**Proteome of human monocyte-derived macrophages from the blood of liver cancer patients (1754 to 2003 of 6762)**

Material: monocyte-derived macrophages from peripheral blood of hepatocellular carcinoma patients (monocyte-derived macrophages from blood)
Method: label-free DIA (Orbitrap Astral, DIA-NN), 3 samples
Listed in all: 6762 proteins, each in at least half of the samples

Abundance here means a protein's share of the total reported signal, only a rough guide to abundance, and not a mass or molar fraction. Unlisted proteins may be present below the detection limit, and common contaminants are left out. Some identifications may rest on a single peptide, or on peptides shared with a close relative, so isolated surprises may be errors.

1754. EIF2S3 — 85 ppm
1755. HECW1 — 85 ppm
1756. ABCE1 — 85 ppm
1757. HSD17B11 — 85 ppm
1758. MTHFD1L — 85 ppm
1759. SMARCC2 — 85 ppm
1760. KTN1 — 85 ppm
1761. COPZ1 — 85 ppm
1762. NUP62 — 85 ppm
1763. HTATIP2 — 84 ppm
1764. SEC13 — 84 ppm
1765. RRP12 — 84 ppm
1766. STARD9 — 84 ppm
1767. NOP10 — 84 ppm
1768. MFN2 — 84 ppm
1769. CMC2 — 84 ppm
1770. TOMM7 — 84 ppm
1771. SLC27A4 — 84 ppm
1772. LGALS3 — 84 ppm
1773. RCN2 — 84 ppm
1774. LAT2 — 84 ppm
1775. G3BP1 — 84 ppm
1776. ALDH18A1 — 84 ppm
1777. EIF3J — 83 ppm
1778. SP100 — 83 ppm
1779. TXNDC17 — 83 ppm
1780. ITGA3 — 83 ppm
1781. DNAJA3 — 83 ppm
1782. MFF — 83 ppm
1783. LRCH4 — 83 ppm
1784. TMEM87B — 83 ppm
1785. BTF3 — 83 ppm
1786. PSMD6 — 83 ppm
1787. NOLC1 — 83 ppm
1788. CD14 — 83 ppm
1789. SLC25A11 — 83 ppm
1790. PLEKHO2 — 83 ppm
1791. DDX3X — 82 ppm
1792. CUL2 — 82 ppm
1793. UBE2V2 — 82 ppm
1794. CRELD2 — 82 ppm
1795. UBE2V1 — 82 ppm
1796. GTF3C2 — 82 ppm
1797. PCNA — 82 ppm
1798. CCL3L1 — 82 ppm
1799. DCPS — 82 ppm
1800. TMEM167A — 82 ppm
1801. SEL1L — 82 ppm
1802. CORO7 — 82 ppm
1803. LRRK1 — 82 ppm
1804. ACOT13 — 82 ppm
1805. SARS2 — 82 ppm
1806. U2AF1 — 82 ppm
1807. MRPL17 — 82 ppm
1808. BTF3L4 — 81 ppm
1809. MPC2 — 81 ppm
1810. CST3 — 81 ppm
1811. SF3B5 — 81 ppm
1812. TTC23L — 81 ppm
1813. PAICS — 81 ppm
1814. FUNDC2 — 81 ppm
1815. PEF1 — 81 ppm
1816. QPRT — 81 ppm
1817. THOC1 — 81 ppm
1818. MRPL13 — 81 ppm
1819. THOC7 — 81 ppm
1820. BZW1 — 81 ppm
1821. VPS29 — 81 ppm
1822. ATP6V0C — 81 ppm
1823. ATP1B1 — 81 ppm
1824. AGK — 81 ppm
1825. IFITM3 — 81 ppm
1826. RAB3GAP2 — 81 ppm
1827. CCDC30 — 81 ppm, found in 2 of 3
1828. GCDH — 81 ppm
1829. RHOT2 — 80 ppm
1830. AKR7A2 — 80 ppm
1831. TOLLIP — 80 ppm
1832. SRRM1 — 80 ppm
1833. GAK — 80 ppm
1834. HSP90AB4P — 80 ppm
1835. APBB1IP — 80 ppm
1836. VPS35 — 80 ppm
1837. LRP1 — 80 ppm
1838. PHF5A — 80 ppm
1839. GET3 — 80 ppm
1840. IMPDH — 80 ppm
1841. SEPTIN7 — 80 ppm
1842. NAA16 — 80 ppm
1843. DOCK8 — 80 ppm
1844. UBE2G2 — 80 ppm
1845. WDR74 — 80 ppm
1846. ADRM1 — 80 ppm
1847. MRPL43 — 80 ppm
1848. DUS4L-BCAP29 — 80 ppm
1849. COX7A2L — 80 ppm
1850. SUGT1 — 80 ppm
1851. VPS26A — 80 ppm
1852. MCU — 80 ppm
1853. SLC25A13 — 80 ppm
1854. PDCD11 — 80 ppm
1855. TOR2A — 80 ppm
1856. RABL3 — 79 ppm
1857. C1D — 79 ppm
1858. CHCHD2 — 79 ppm
1859. NUP88 — 79 ppm
1860. RAD23A — 79 ppm
1861. SPPL2A — 79 ppm
1862. PLCH1 — 79 ppm
1863. CDK5RAP3 — 79 ppm
1864. LYPLA1 — 79 ppm
1865. TMT1A — 79 ppm
1866. CAST — 79 ppm
1867. NUP155 — 79 ppm
1868. ATP6V1D — 79 ppm
1869. ABR — 79 ppm
1870. UBE2J1 — 79 ppm
1871. TF — 79 ppm
1872. ADH5 — 78 ppm
1873. EVL — 78 ppm
1874. FUCA1 — 78 ppm
1875. AK1 — 78 ppm
1876. CHERP — 78 ppm
1877. CIC — 78 ppm
1878. EXOSC6 — 78 ppm
1879. GNPDA1 — 78 ppm
1880. CAMK1 — 78 ppm
1881. EHD4 — 78 ppm
1882. ACSL5 — 78 ppm
1883. IPO7 — 78 ppm
1884. CEBPB — 78 ppm
1885. DNAJA1 — 78 ppm
1886. SUPT5H — 78 ppm
1887. RAB7B — 77 ppm
1888. CAMK1D — 77 ppm
1889. BCL7C — 77 ppm
1890. LRRC8A — 77 ppm
1891. HCCS — 77 ppm
1892. CDKN2AIPNL — 77 ppm
1893. AUH — 77 ppm
1894. PRPF4 — 77 ppm
1895. ATP11A — 77 ppm
1896. APOC1 — 77 ppm
1897. OSBPL8 — 77 ppm
1898. MRPL21 — 77 ppm
1899. IMPDH2 — 77 ppm
1900. RBM28 — 77 ppm
1901. SRSF4 — 77 ppm
1902. DYNLRB1 — 77 ppm
1903. UBE2M — 77 ppm
1904. MGAT2 — 77 ppm
1905. KCNAB2 — 77 ppm
1906. SFSWAP — 77 ppm
1907. MT-CO3 — 77 ppm, found in 2 of 3
1908. SYNJ2BP-COX16 — 76 ppm
1909. TRRAP — 76 ppm
1910. PLIN2 — 76 ppm
1911. MYO18B — 76 ppm
1912. TIAL1 — 76 ppm
1913. HPRT1 — 76 ppm
1914. ACP1 — 76 ppm
1915. NDUFA1 — 76 ppm
1916. KPNA2 — 76 ppm
1917. ACP3 — 76 ppm
1918. CLCN7 — 76 ppm
1919. SKIC8 — 76 ppm
1920. NDUFAF3 — 76 ppm
1921. PLGRKT — 76 ppm
1922. SNX9 — 76 ppm
1923. HDHD5 — 76 ppm
1924. DRAP1 — 76 ppm
1925. RFTN1 — 76 ppm
1926. SDHAF4 — 76 ppm
1927. ABHD12 — 76 ppm
1928. DNAJC11 — 76 ppm
1929. PSMB6 — 76 ppm
1930. SPR — 75 ppm
1931. EIF1AX — 75 ppm
1932. ANO5 — 75 ppm
1933. RAB21 — 75 ppm
1934. CBR1 — 75 ppm
1935. TBXAS1 — 75 ppm
1936. PTRH2 — 75 ppm
1937. H3BNC9 – Small ribosomal subunit protein eS17 — 75 ppm
1938. DECR2 — 75 ppm
1939. MBNL2 — 75 ppm
1940. UBTD2 — 75 ppm
1941. GRHPR — 75 ppm
1942. ATOX1 — 75 ppm
1943. RPA1 — 75 ppm
1944. GALNT12 — 75 ppm
1945. PTGES2 — 75 ppm
1946. HACD3 — 75 ppm
1947. SMARCE1 — 75 ppm
1948. PHGDH — 74 ppm
1949. PUM3 — 74 ppm
1950. FAR1 — 74 ppm
1951. TMEM126A — 74 ppm
1952. PFDN2 — 74 ppm
1953. RAP2C — 74 ppm
1954. MYBPC1 — 74 ppm
1955. EIF3F — 74 ppm
1956. CTNNBL1 — 74 ppm
1957. LUC7L3 — 74 ppm
1958. HEBP2 — 74 ppm
1959. PHIP — 74 ppm
1960. THBD — 74 ppm
1961. MTX1 — 74 ppm
1962. ARGLU1 — 74 ppm
1963. MRE11 — 74 ppm
1964. MICOS10 — 74 ppm
1965. HS1BP3 — 74 ppm
1966. PHF10 — 73 ppm
1967. GCLC — 73 ppm
1968. LRRC8C — 73 ppm
1969. PTPRJ — 73 ppm
1970. CPVL — 73 ppm
1971. CPSF2 — 73 ppm
1972. GLIPR2 — 73 ppm
1973. PEDS1-UBE2V1 — 73 ppm
1974. RFX5 — 73 ppm
1975. HLX — 73 ppm
1976. NES — 73 ppm
1977. CYRIA — 73 ppm
1978. PAPSS1 — 73 ppm
1979. MGAT1 — 73 ppm
1980. CSNK2A1 — 73 ppm
1981. SLC67A1 — 73 ppm
1982. MRPL19 — 73 ppm
1983. MERTK — 73 ppm
1984. RBP4 — 73 ppm
1985. MAN1A1 — 73 ppm
1986. CRAT — 72 ppm
1987. RRP7A — 72 ppm
1988. ADPRS — 72 ppm
1989. TRIM23 — 72 ppm
1990. C5AR1 — 72 ppm
1991. MAP1S — 72 ppm
1992. IER5 — 72 ppm, found in 2 of 3
1993. RPL10L — 72 ppm
1994. COX6A1 — 72 ppm
1995. RRP9 — 72 ppm
1996. LYPLA2 — 72 ppm
1997. WDR5 — 72 ppm
1998. SLK — 72 ppm
1999. HSPA1B — 72 ppm
2000. DBNL — 72 ppm
2001. PODXL — 71 ppm
2002. UTRN — 71 ppm
2003. RAVER1 — 71 ppm